Pyrococcus furiosus PF0144 (hypothetical protein PF0144) [AAL80268.1]

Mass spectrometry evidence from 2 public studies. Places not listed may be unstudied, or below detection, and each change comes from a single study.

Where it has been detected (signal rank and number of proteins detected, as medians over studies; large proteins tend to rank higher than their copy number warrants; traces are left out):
* cultured cells; no. 270 of 720 (1 study)

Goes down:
* Pyrococcus furiosus DSM 3638 cells; severe heat shock (1 h) vs control: 1.9x (n=2)
* Pyrococcus furiosus DSM 3638 cells; severe heat shock (2 h) vs control: 2.5x (n=2)
* Pyrococcus furiosus DSM 3638 cells; severe heat shock (3 h) vs control: 2.3x (n=2)